RELT-like protein 1 (RELL1), Homo sapiens

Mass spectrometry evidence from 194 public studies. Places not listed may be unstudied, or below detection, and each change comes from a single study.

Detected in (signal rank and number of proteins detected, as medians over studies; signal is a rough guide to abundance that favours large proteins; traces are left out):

1321N1 cells; rank 520 of 11000 (1 study)
Merkel cell carcinoma xenograft tumor (Homo sapiens with Mus musculus); rank 690 of 11000 (1 study)
blood; rank 510 of 3400 (1 study)
HK-2 cells; rank 900 of 4600 (2 studies, 770 to 1000)
1BR3-hTERT cells; rank 1600 of 7400 (1 study)
myotubes; rank 1700 of 4800 (1 study)
COR-L24 cells; rank 2400 of 8500 (1 study)
mammary xenograft tumor (Homo sapiens with Mus musculus); rank 2300 of 8100 (1 study)
umbilical vein endothelial cells; rank 2100 of 5900 (3 studies, 1500 to 3200)
HMEC-1 cells; rank 1600 of 3300 (1 study)
OVCAR-8 cells; rank 2200 of 6000 (1 study)
HFE145 cells; rank 1500 of 2400 (1 study)
intestinal organoid monolayers (Homo sapiens with microbial community); rank 2500 of 6300 (1 study)
WaGa cells (Homo sapiens with Merkel cell polyomavirus); rank 2000 of 4000 (1 study)
Ramos cells; rank 2700 of 6800 (1 study)
SQ20B cells; rank 1900 of 3200 (1 study)
MIA PaCa-2 cells; rank 3100 of 8600 (1 study)
induced hepatocytes; rank 2700 of 5900 (1 study)
cardiac organoids; rank 2800 of 6600 (1 study)
endothelial colony forming cells; rank 3200 of 8300 (1 study)
HK-2 cells (Homo sapiens with Severe acute respiratory syndrome coronavirus 2); rank 2300 of 4300 (1 study)
MDA-MB-231 cells; rank 3300 of 7800 (4 studies, 2200 to 4000)
melanoma cells; rank 3200 of 7400 (1 study)
HUVEC; rank 3200 of 7500 (2 studies, 2000 to 4500)
brain microvascular endothelial cells; rank 3100 of 6500 (2 studies, 2900 to 3300)
D283 Med cells; rank 3800 of 9600 (1 study)
trophoblast stem cells; rank 2600 of 4400 (1 study)
patient-derived glioblastoma cells; rank 2600 of 4100 (1 study)
Ewing sarcoma cells; rank 3500 of 7300 (1 study)
Kasumi-1 cells; rank 2800 of 4500 (1 study)
MCF7 and T47D cells; rank 3600 of 7400 (1 study)
HT-1080 cells; rank 3900 of 8900 (1 study)
liver sinusoidal endothelial cells; rank 3500 of 6800 (1 study)
endothelial cells; rank 2800 of 4300 (1 study)
SK-MEL-2 cells; rank 3800 of 8000 (1 study)
RCC4 cells; rank 3400 of 6300 (1 study)
enteroids; rank 3400 of 6300 (1 study)
U2OS cells; rank 3500 of 6700 (6 studies, 2900 to 6200)
dermal lymphatic endothelial cells; rank 2900 of 4600 (1 study)
GSC456 glioblastoma stem cells; rank 3600 of 7000 (1 study)
lentoid bodies; rank 4100 of 8700 (1 study)
placenta barrier model; rank 3800 of 7000 (1 study)
lung microvascular endothelial cells; rank 3100 of 4600 (1 study)
blood outgrowth endothelial cells; rank 4100 of 8300 (1 study)
LPS141 cells; rank 4100 of 8200 (1 study)
SK-N-BE(2)-C cells; rank 3200 of 4700 (1 study)
N/TERT-1 keratinocytes; rank 3900 of 6900 (1 study)
aortic endothelial cells; rank 3700 of 6100 (2 studies, 2300 to 5100)
DAOY cells; rank 4000 of 7000 (1 study)
valve interstitial cells; rank 4100 of 7600 (1 study)
monocyte-derived macrophages; rank 3400 of 5100 (2 studies, 2900 to 3800)
jejunal enterocytes; rank 3700 of 6200 (1 study)
NCI-H2030 cells; rank 4300 of 7900 (1 study)
LNCaP AI cells; rank 3900 of 6700 (1 study)
SU.86.86 cells; rank 4300 of 7900 (1 study)
kidney endothelial cells; rank 4400 of 8500 (1 study)
renal proximal tubular epithelial cells (Homo sapiens with BK polyomavirus); rank 3900 of 6400 (1 study)
SK-MEL-28 cells; rank 5100 of 11000 (1 study)
renal proximal tubular epithelial cells; rank 3900 of 6400 (1 study)
NCI-H1975 cells; rank 4400 of 7900 (1 study)
SNU-C5 cells (Homo sapiens with Escherichia coli); rank 4700 of 9100 (1 study)
SNU-C5 cells; rank 4400 of 8000 (1 study)
A431 cells; rank 4400 of 7900 (1 study)
brain endothelial cells; rank 4600 of 8500 (1 study)
LX-2 cells; rank 4300 of 7300 (2 studies, 3500 to 5100)
SK-MEL-147 cells; rank 4500 of 8000 (1 study)
cardiac endothelial cells; rank 4600 of 8400 (1 study)
KYSE-270 cells; rank 4600 of 8300 (1 study)
RKO cells; rank 4200 of 7000 (1 study)
A549-ACE2 cells (Homo sapiens with Severe acute respiratory syndrome coronavirus 2); rank 4000 of 6300 (1 study)
Huh7 cells; rank 4400 of 7700 (4 studies, 4300 to 5100)
DKFZ-BT40 cells; rank 3800 of 5600 (1 study)
HT-29 cells; rank 4300 of 7100 (2 studies, 3900 to 4700)
lung endothelial cells; rank 4700 of 8500 (1 study)
MCF7 cells; rank 4500 of 7800 (3 studies, 3300 to 5200)
GAMG cells; rank 4400 of 7400 (1 study)
BLM cells; rank 4500 of 7700 (1 study)
WM239A cells; rank 4400 of 7200 (1 study)
A375 cells; rank 4900 of 9000 (1 study)
metastatic pancreatic ductal adenocarcinoma tumor; rank 4300 of 7000 (1 study)
A549-ACE2 cells; rank 4100 of 6300 (1 study)
liver endothelial cells; rank 4800 of 8400 (1 study)
K029A cells; rank 4300 of 6600 (1 study)
Ishikawa cells; rank 4300 of 6800 (1 study)
foreskin fibroblasts; rank 4500 of 7200 (1 study)
mesangial cells; rank 4300 of 6800 (1 study)
U-87 MG cells; rank 4500 of 7400 (1 study)
NCI-H1568 cells; rank 4500 of 7200 (1 study)
HCT116 cells; rank 4600 of 7400 (7 studies, 3800 to 6200)
cultured breast cell line; rank 4500 of 6900 (1 study)
pancreatic neuroendocrine neoplasm; rank 4500 of 7000 (1 study)
skin tumor; rank 4300 of 6500 (1 study)
PANC-1 cells; rank 4900 of 8200 (2 studies, 4800 to 5000)
TT cells; rank 4900 of 8100 (1 study)
dermal fibroblasts; rank 4200 of 6200 (2 studies, 4000 to 4500)
HepG2 cells; rank 4900 of 8200 (9 studies, middle half 4000 to 5500)
ARPE-19 cells; rank 5000 of 8300 (1 study)
A-498 cells; rank 4700 of 7400 (1 study)
Huh7 cells (Homo sapiens with MERS coronavirus); rank 4500 of 6900 (1 study)
SW480 cells; rank 5100 of 8500 (1 study)
peripheral blood mononuclear cells; rank 4500 of 6600 (1 study)
HEK293 cells; rank 4900 of 7700 (3 studies, 4600 to 5300)
Caco-2 cells (Homo sapiens with Severe acute respiratory syndrome coronavirus 2); rank 4800 of 7400 (1 study)
SK-N-BE(2) cells; rank 4800 of 7600 (1 study)
synovial membrane; rank 4600 of 7000 (1 study)
jejunal enteroids; rank 4600 of 6700 (1 study)
MCF10A cells; rank 5200 of 8400 (2 studies, 4200 to 6100)
iPSC-derived cardiomyocytes; rank 6100 of 11000 (1 study)
LM2 cells; rank 5000 of 7400 (1 study)
articular chondrocytes; rank 4900 of 7200 (1 study)
Caco-2 cells; rank 5000 of 7400 (1 study)
kidney tubular epithelial cells; rank 5600 of 9200 (1 study)
A549 cells (Homo sapiens with Influenza A virus); rank 5500 of 8800 (2 studies, 5100 to 5900)
lymphoma cell lines; rank 5700 of 9100 (1 study)
induced pluripotent stem cells; rank 5300 of 7900 (2 studies, 4100 to 6500)
A549 cells; rank 5400 of 8100 (6 studies, 2200 to 6300)
SW1463 cells; rank 5700 of 8600 (1 study)
trophectoderm-like cells; rank 5800 of 8600 (1 study)
colorectal tumor; rank 6300 of 10000 (1 study)
ovarian tumor; rank 6000 of 8900 (1 study)
MDA-MB-468 cells; rank 7000 of 11000 (1 study)
embryoid bodies; rank 6600 of 9500 (1 study)
LS180 cells; rank 7100 of 11000 (1 study)

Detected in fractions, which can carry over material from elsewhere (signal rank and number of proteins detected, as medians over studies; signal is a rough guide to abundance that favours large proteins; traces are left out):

NB-EBC1 cells, plasma membrane; rank 340 of 5000 (1 study)
MIA PaCa-2 cells, cell surface; rank 190 of 1300 (1 study)
NBL-S cells, plasma membrane; rank 450 of 4800 (1 study)
N/TERT keratinocytes, cell surface; rank 400 of 2800 (1 study)
PANC-1 cells, cell surface; rank 320 of 1400 (1 study)
OVCAR-8 cells, cell surface; rank 320 of 1300 (1 study)
SEM cells, cell surface; rank 440 of 2400 (1 study)
ARPE-19 cells, early endosomes; rank 460 of 2600 (1 study)
NLF cells, plasma membrane; rank 700 of 4300 (1 study)
KOPN-8 cells, cell surface; rank 540 of 2100 (1 study)
REH cells, cell surface; rank 590 of 2300 (1 study)
ARPE-19 cells, late endosomes; rank 660 of 2400 (1 study)
NGP cells, plasma membrane; rank 1100 of 5500 (1 study)
SK-N-BE(2)-C cells, plasma membrane; rank 1100 of 4900 (1 study)
Kelly cells, plasma membrane; rank 910 of 3400 (1 study)
SH-SY5Y cells, plasma membrane; rank 1100 of 4600 (1 study)
neuroblastoma xenograft, plasma membrane; rank 1100 of 4400 (1 study)
cerebral cortex, microvessels; rank 1700 of 6100 (1 study)
A549 cells, early endosomes (Homo sapiens with Influenza A virus); rank 2000 of 7400 (1 study)

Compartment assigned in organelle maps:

plasma membrane; U2OS cells, Flp-In 293 cells, HFFF2 cells, fibroblasts, HCC827 cells, NCI-H322 cells, U251 cells, HEK293 cells, A549 cells

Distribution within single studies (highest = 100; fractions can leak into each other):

central nervous system cancer cell lines 100, autonomic ganglia cancer cell lines 98, thyroid cancer cells 87, urinary tract cancer cells 82, down to haematopoietic and lymphoid cancer cell lines 31
HCC1569 cells 100, HCC70 cells 64, HCC1954 cells 55, BT-549 cells 53, down to HCC1187 cells 32
SUM185PE cells 100, BT-549 cells 71, HCC1937 cells 66, MDA-MB-231 cells 64, down to HCC2157 cells 47
SEM cells cell surface 100, REH cells cell surface 65, TOM-1 cells cell surface 62, KOPN-8 cells cell surface 59, down to BEL-1 cells cell surface 4
SK-MEL-1 cells 100, A375 cells 14, SH-4 cells 14, RPMI-7951 cells 9, down to G-361 cells 1
TALL-104 cells 100, NALM-16 cells 77, MHH-CALL-2 cells 68, NALL-1 cells 65, down to KARPAS-45 cells 21
fractions of trophectoderm stem cells: extracellular vesicles 100
HepG2 cells 100, HLF cells 56, PLC/PRF/5 cells 49, HLE cells 45, down to HuH-1 cells 12
SK-MEL-2 cells 100, LPS141 cells 86, NCI-H2030 cells 73, NCI-H1975 cells 71, down to Jurkat cells 18
HepG2 cells 100, HLF cells 55, PLC/PRF/5 cells 48, HLE cells 45, down to HuH-1 cells 13

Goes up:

primary human coronary artery endothelial cells cultured for 7 days; 1% O2 vs 20% O2 for 7 days: 2.2× (n=5)
embryoid bodies differentiated from human hi12 iPSCs vs human hi12 induced pluripotent stem cells; embryoid bodies vs iPSCs: 1.6× (n=3)
embryoid bodies differentiated from human HS980 embryonic stem cells vs human HS980 embryonic stem cells; embryoid body differentiation vs undifferentiated stem cells: 1.8× (n=3)
human GSC456 glioblastoma stem cells; YRDC knockdown vs control knockdown, both in high threonine medium: 1.3× (n=4)
human Hap1 cells; chloroquine vs untreated, both DDI2 knockout: 1.6× (n=2)
human HMC3 microglial cells; narciclasine (24 h) vs DMSO: 1.6× (n=3)
induced hepatocytes differentiated from human iPSCs in culture vs human induced pluripotent stem cells; induced hepatocytes vs iPSCs, both control: 2.2× (n=5)
H9 human embryonic stem cells differentiating into induced neurons by NGN2 induction; day 1 vs day 0 of neuronal differentiation: 1.4× (n=2)
H9 human embryonic stem cells differentiating into induced neurons by NGN2 induction; day 2 vs day 0 of neuronal differentiation: 1.8× (n=2)
H9 human embryonic stem cells differentiating into induced neurons by NGN2 induction; day 4 vs day 0 of neuronal differentiation: 2.2× (n=2)
H9 human embryonic stem cells differentiating into induced neurons by NGN2 induction; day 6 vs day 0 of neuronal differentiation: 2.2× (n=2); this study has 4 more such comparisons
human Ff-I01 iPSCs differentiated into hepatocyte-like cells in 2D culture; day 13 of differentiation vs day 0 iPSCs: 1.5× (n=3)
human K029A melanoma cells; pitavastatin (24 h) vs DMSO, in BRAF-inhibitor resistant cells: 1.3× (n=3)
immortalized human KM155C25 skeletal muscle satellite cells; differentiation day 3 (72 h) vs proliferating myoblasts (day -1): 1.4× (n=3)
immortalized human KM155C25 skeletal muscle satellite cells; differentiation day 4 (96 h) vs proliferating myoblasts (day -1): 1.7× (n=3)
human LM3 hepatocellular carcinoma cells; MALAT1 knockdown vs negative control: 2.2× (n=3)
human LX-2 hepatic stellate cell line lysates; TGF-β1 vs untreated: 2× (n=6)
conditioned medium of human LX-2 hepatic stellate cell line; TGF-β1 vs untreated: 1.8× (n=4)
human MCF7 breast cancer cells; long-term estrogen-deprived (LTED) cells in their own estrogen-free medium vs parental cells in normal medium: 1.6× (n=3)
human NCI-H1944 lung adenocarcinoma cells; IFN-γ (48 h) vs no IFN-γ, both with PTP4A1 siRNA: 1.4× (n=3)
pancreatic cells differentiated in vitro from human embryonic stem cell line HUES8; day 59 duct-like organoids vs day 13 pancreatic progenitors: 1.8× (n=3)
human PaTu-8902 pancreatic cancer cells; 5 uM brequinar (24 h) vs DMSO: 1.4× (n=3)
human PSN1 pancreatic cancer cells; JNJ-64619178 plus indisulam (96 h) vs DMSO: 1.6× (n=8)
human SU-DHL-6 diffuse large B cell lymphoma cells; DOT1L inhibitor plus EZH2 inhibitor vs DMSO: 1.6× (n=4)

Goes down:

human 22Rv1 prostate cancer cells vs human RWPE-1 benign prostate epithelial cells; 22Rv1 prostate cancer cells vs benign RWPE-1 cells, both in MEM: quantified only in RWPE-1 MEM (n=3)
human A375 melanoma cells; auranofin vs untreated control: 1.9× (n=3)
cultured human cells; covalent PIN1 inhibitor CL41 vs DMSO: 1.4× (n=2)
human HEK293 cells grown on galactose medium; HA-tagged Orf9b expression vs mock, in TOM70 knockdown cells: quantified only in KD mock (n=4)
human HT-1080 fibrosarcoma cells; RSL3 vs vehicle (DMSO): 1.3× (n=3)
human induced pluripotent stem cells 201B7 vs human dermal fibroblasts HDF1388 in culture; iPSC 201B7 vs parental dermal fibroblasts: quantified only in Fibroblasts (n=3)
human jejunal enteroids derived from adult stem cells; basal-out suspension culture vs Matrigel culture, both in differentiation medium for 6 days: 4.2× (n=4)
human K029A melanoma cells; pitavastatin plus GGPP vs pitavastatin alone, in BRAF-inhibitor resistant cells: 1.3× (n=3)
human LNCaP prostate cancer cells vs human RWPE-1 benign prostate epithelial cells; LNCaP prostate cancer cells vs benign RWPE-1 cells, both in MEM: 2.1× (n=3)
human MCF7 breast cancer cells; STARD7 shRNA knockdown vs control shRNA: 1.6× (n=3)
human MCF7 breast cancer cells; tamoxifen-resistant (TAMR) vs parental, both serum-starved and unstimulated: 2.7× (n=3)
human MCF7 breast cancer cells; tamoxifen-resistant (TAMR) cells with 4-hydroxytamoxifen vs parental cells in normal medium: 1.8× (n=3)
human MDA-MB-231 breast cancer cells; palbociclib (7 days) vs DMSO, serum-free medium for the last 24 h: 1.3× (n=3)
surface proteins of human monocyte-derived macrophages differentiated in culture from CD14+ blood monocytes; interferon gamma (M1 polarisation) vs M-CSF-only control: 4.6× (n=2)
human OMM2.5 uveal melanoma cells expressing Cas9 with a doxycycline-inducible CDS2 sgRNA; doxycycline-induced CDS2 knockout vs DMSO vehicle: 1.9× (n=3)
human OV81.2 ovarian cancer cells; wheldone (1 µM, 24 h) vs DMSO: 1.7× (n=3)
human PC3 prostate cancer cells vs human RWPE-1 benign prostate epithelial cells; PC3 prostate cancer cells vs benign RWPE-1 cells, both in MEM: quantified only in RWPE-1 MEM (n=3)
in vitro differentiated human SGBS adipocytes; rosiglitazone vs DMSO (4 days): 2.8× (n=4)
in vitro differentiated human SGBS adipocytes; 10 µM TBBPA vs DMSO (4 days): 2.4× (n=4)
in vitro differentiated human SGBS adipocytes; 10 µM TBBPS vs DMSO (4 days): 2.3× (n=4)
in vitro differentiated human SGBS adipocytes; 10 µM TCBPA vs DMSO (4 days): 3.2× (n=4); this study has 5 more such comparisons
human SH-SY5Y neuroblastoma cells; differentiation for 10 days vs undifferentiated, wild type: 1.6× (n=3)
human SW620 colorectal adenocarcinoma cells vs human SW480 colorectal adenocarcinoma cells; SW620 vs SW480 cells: 1.5× (n=3)
human WaGa Merkel cell carcinoma cells; TA shRNA knockdown vs wild type (10 days): 4.7× (n=3)

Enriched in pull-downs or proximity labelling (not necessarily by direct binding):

streptavidin pull-downs from human 16HBE bronchial epithelial cells; CAR-BirA BioID vs control construct: quantified only in CAR-BirA (n=4)
PhastID proximity-labeling streptavidin pull-downs from human A549 cells; wild-type KRAS PhastID pull-down vs no-bait control: quantified only in KRAS WT bait (n=3)
PhastID proximity-labeling streptavidin pull-downs from human A549 cells; KRAS G12C PhastID pull-down vs no-bait control: quantified only in KRAS G12C bait (n=3)
PhastID proximity-labeling streptavidin pull-downs from human A549 cells; KRAS G12D PhastID pull-down vs no-bait control: quantified only in KRAS G12D bait (n=3)
PhastID proximity-labeling streptavidin pull-downs from human A549 cells; KRAS G12V PhastID pull-down vs no-bait control: quantified only in KRAS G12V bait (n=3)
streptavidin pull-downs of biotinylated proteins from CD9-knockout human A549 lung epithelial cells; CD9-TurboID vs cytosolic TurboID, 30 min biotin: quantified only in CD9 uninfected 30 min (n=3)
streptavidin pull-downs of biotinylated proteins from CD9-knockout human A549 lung epithelial cells; CD9-TurboID vs cytosolic TurboID, 60 min biotin: quantified only in CD9 uninfected 60 min (n=3)
streptavidin pull-downs of biotinylated proteins from CD9-knockout human A549 lung epithelial cells; CD9-TurboID vs cytosolic TurboID, 240 min biotin: quantified only in CD9 uninfected 240 min (n=3)
streptavidin pull-downs from sucrose-gradient fractions of human cells expressing MyrPalm-BirA*; biotin vs no biotin in MyrPalm-BirA* cells: quantified only in MyrPalm plus biotin (n=3)
streptavidin pull-downs from sucrose-gradient fractions of human cells expressing MyrPalm-BirA* vs streptavidin pull-downs from sucrose-gradient fractions of human cells expressing BirA*; MyrPalm-BirA* with biotin vs non-targeted BirA*: quantified only in MyrPalm plus biotin (n=2)
BirA*-FLAG bait BioID streptavidin pull-downs from human Flp-In T-REx 293 cells; Kir2.1 wild-type BioID vs transmembrane control BioID: 24× (n=3)
BirA*-FLAG bait BioID streptavidin pull-downs from human Flp-In T-REx 293 cells; Kir2.1 Δ314-315 mutant BioID vs transmembrane control BioID: 6.5× (n=3)
streptavidin pull-downs from human Flp-In T-REx HEK293 cells expressing BirA* fusion proteins, treated with tetracycline and biotin; EPHB6-BirA*-FLAG pull-down vs YFP-BirA*-FLAG control: 18× (n=3)
streptavidin pull-downs of miniTurbo proximity labelling in human Flp-In T-REx 293 cells; LYN-miniTurbo pull-down vs GFP-miniTurbo, both DMSO: 10× (n=3)
streptavidin pull-downs of biotinylated proteins from human Flp-In T-REx 293 cells expressing TurboID fusions; TurboID-TMEM192 vs cytosolic TurboID-NES, both after starvation and replenishment: quantified only in TMEM192 replenished (n=3)
cell surface of human 293T cells; biotinylated glycoproteins vs non-biotinylated background, parental cells: quantified only in PAR surface (n=4)
acyl-biotin exchange pull-downs from human HEK293T cells; with hydroxylamine vs without hydroxylamine: quantified only in with hydroxylamine (n=2)
click chemistry streptavidin pull-downs (hydroxylamine eluted) from human HEK293T cells; alk-16 labelling vs DMSO, both hydroxylamine eluted: quantified only in alk-16 (n=3)
streptavidin pull-downs from human HEK293 T-REx cells expressing BirA*-FLAG fusions, induced with tetracycline and treated with biotin; EPHA2-BirA*-FLAG BioID vs YFP-BirA*-FLAG control: 14× (n=3)
streptavidin pull-downs of biotinylated proteins from human MRC-5/hTERT lung fibroblasts expressing TurboID fusions; TYK2-TurboID vs TurboID-GFP-NES, no IFN-α2: quantified only in TYK2 0 min (n=3)
streptavidin pull-downs of biotinylated proteins from human MRC-5/hTERT lung fibroblasts expressing TurboID fusions; TYK2-TurboID vs TurboID-GFP-NES, both with IFN-α2 for 120 min: quantified only in TYK2 120 min (n=3)
streptavidin pull-downs from a human pancreatic cell line (KP4, Suit-2 or h6c7) expressing BirA* constructs; BirA*-KRasG12V pull-down vs BirA* alone, cells on plastic dishes: quantified only in KRas plastic (n=3)
streptavidin pull-downs from patient-derived glioblastoma culture U3047MG; endocytosed biotinylated capture vs control capture, hypoxia: quantified only in Endocytosed hypoxia (n=3)
streptavidin pull-downs from patient-derived glioblastoma culture U3017MG; endocytosed biotinylated capture vs control capture, hypoxia: quantified only in Endocytosed hypoxia (n=3)
streptavidin pull-downs from human U87MG glioma cells; surface-biotinylated capture vs control capture, normoxia: quantified only in Surface normoxia (n=3)
streptavidin pull-downs from human U87MG glioma cells; surface-biotinylated capture vs control capture, hypoxia: quantified only in Surface hypoxia (n=3)
streptavidin pull-downs from human U87MG glioma cells; endocytosed biotinylated capture vs control capture, normoxia: quantified only in Endocytosed normoxia (n=3)
streptavidin pull-downs from human U87MG glioma cells; endocytosed biotinylated capture vs control capture, hypoxia: quantified only in Endocytosed hypoxia (n=3)

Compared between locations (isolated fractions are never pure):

Homo sapiens A549 cells; late vs early endosomes, infected without amphotericin B: 1.7× lower (n=3)
cortical brain tissue of healthy adult humans; isolated cerebral vessels vs bulk cortical tissue: 4.8× higher (n=4)
Homo sapiens HBMEC/ciB cells; plasma membrane vs crude membrane in HBMEC/ciB cells: 1.6× higher (n=3)
Homo sapiens hCMEC/D3 cells; plasma membrane vs crude membrane in hCMEC/D3 cells: 1.7× higher (n=3)
Homo sapiens; immortalized HCMEC/D3 cells vs primary HBMVEC: 2.7× lower (n=3)
human HEK293T cells expressing cleavable epitope-tagged REEP5; microsomes vs cell lysate: 2.1× higher (n=3)
Homo sapiens; HepG2 cells vs PH5CH hepatocytes: 2.4× higher (n=3)
Homo sapiens trophectoderm stem cells; extracellular vesicles vs whole cell lysate: quantified only in EVs (n=6)

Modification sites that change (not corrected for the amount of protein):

S109 phosphorylation (Q8IUW5): human MCF7 breast cancer cells; tamoxifen-resistant (TAMR) vs parental, both serum-starved and unstimulated: 3.1× lower (n=3)
S109 phosphorylation (Q8IUW5): human SW837 colorectal cancer cells; MRTX1257 (72 h) vs DMSO: 1.8× lower (n=4)
S157 phosphorylation (Q8IUW5): human BT-474 cells; 10% serum (10 min) vs untreated: 4.8× higher (n=4)
S157 phosphorylation (Q8IUW5): human cardiac myocytes (HCM) in culture; 10% serum (10 min) vs untreated: 3× higher (n=4)
S157 phosphorylation (Q8IUW5): human DLD-1 cells; 10% serum (10 min) vs untreated: 10× higher (n=4)
S157 phosphorylation (Q8IUW5): human MIA PaCa-2 cells; 10% serum (10 min) vs untreated: 3.4× higher (n=4)
S157 phosphorylation (Q8IUW5): human ML-1 cells; 10% serum (10 min) vs untreated: 2.8× higher (n=4)
S157 phosphorylation (Q8IUW5): human OVCAR5 ovarian cancer cells; cisplatin for 24 h vs untreated, V5 control cells: 2.2× higher (n=4)
S157 phosphorylation (Q8IUW5): human OVCAR5 ovarian cancer cells; cisplatin for 24 h vs untreated, V5-CT45 cells: 3.6× higher (n=4)
S157 phosphorylation (Q8IUW5): human PANC-1 pancreatic carcinoma cells; vvDD-IL2 vaccinia virus infection vs mock: 1.7× higher (n=4)
S161 phosphorylation (Q8IUW5): human BT-474 cells; 10% serum (10 min) vs untreated: 4.8× higher (n=4)
S161 phosphorylation (Q8IUW5): human cardiac myocytes (HCM) in culture; 10% serum (10 min) vs untreated: 3× higher (n=4)
S161 phosphorylation (Q8IUW5): human DLD-1 cells; 10% serum (10 min) vs untreated: 10× higher (n=4)
S161 phosphorylation (Q8IUW5): human MIA PaCa-2 cells; 10% serum (10 min) vs untreated: 3.4× higher (n=4)
S161 phosphorylation (Q8IUW5): human ML-1 cells; 10% serum (10 min) vs untreated: 2.8× higher (n=4)
S161 phosphorylation (Q8IUW5): human OVCAR5 ovarian cancer cells; cisplatin for 24 h vs untreated, V5 control cells: 2.2× higher (n=4)
S161 phosphorylation (Q8IUW5): human OVCAR5 ovarian cancer cells; cisplatin for 24 h vs untreated, V5-CT45 cells: 3.2× higher (n=4)
S161 phosphorylation (Q8IUW5): human OVCAR-8 ovarian cancer cells; brigatinib (2.5 µM, 24 h) vs untreated: 1.3× lower (n=3)
S161 phosphorylation (Q8IUW5): human PANC-1 pancreatic carcinoma cells; vvDD-IL2 vaccinia virus infection vs mock: 1.3× higher (n=4)
S166 phosphorylation (Q8IUW5): human PANC-1 pancreatic carcinoma cells; vvDD-IL2 vaccinia virus infection vs mock: 1.5× higher (n=4)
S224 phosphorylation (Q8IUW5): human RPE1 epithelial cells; DYRK1B-SFB overexpression (doxycycline, 36 h) vs DYRK1B control line: 1.7× lower (n=2)
S244 phosphorylation (Q8IUW5): human BL-2 Burkitt lymphoma cells; 30 min anti-IgM stimulation vs unstimulated, both with DMSO solvent: 1.6× higher (n=2)
S244 phosphorylation (Q8IUW5): human BT-474 cells; 10% serum (10 min) vs untreated: 2.3× lower (n=4)
S244 phosphorylation (Q8IUW5): human ML-1 cells; 10% serum (10 min) vs untreated: 2× lower (n=4)
S247 phosphorylation (Q8IUW5): human BL-2 Burkitt lymphoma cells; 30 min anti-IgM stimulation vs unstimulated, both with DMSO solvent: 1.4× higher (n=2)
S247 phosphorylation (Q8IUW5): human DLD-1 cells; 10% serum (10 min) vs untreated: 35× higher (n=4)
S247 phosphorylation (Q8IUW5): human WM239a melanoma cells stably expressing BRAF V600E; trametinib (1 µM, 2 h) vs DMSO: 3.2× lower (n=4)
T116 phosphorylation (Q8IUW5): human HaCaT cells; 10% serum (10 min) vs untreated: 6.5× higher (n=4)
T253 phosphorylation (Q8IUW5): human MIA PaCa-2 cells; 10% serum (10 min) vs untreated: 14× lower (n=4)
T261 phosphorylation (Q8IUW5): human BL-2 Burkitt lymphoma cells; 30 min anti-IgM stimulation vs unstimulated, both with DMSO solvent: 1.5× higher (n=2)
T261 phosphorylation (Q8IUW5): human pluripotent stem cells differentiating into cerebral organoids; 8 days vs 0 min of differentiation: 1.4× higher (n=4)